## LEM domain-containing protein (5570540), Aedes aegypti

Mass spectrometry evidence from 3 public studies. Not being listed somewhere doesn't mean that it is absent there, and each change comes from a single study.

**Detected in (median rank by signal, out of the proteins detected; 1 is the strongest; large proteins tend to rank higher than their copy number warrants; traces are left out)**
- Aag-2 cells (Aedes aegypti with Chikungunya virus)	rank 880 of 1300 (1 study)
- midgut	rank 1900 of 2900 (1 study)

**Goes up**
- whole fourth-instar larvae of Aedes aegypti Rockefeller strain; 10 mM hemin for 24 h vs untreated: quantified only in Larvae hemin (n=3)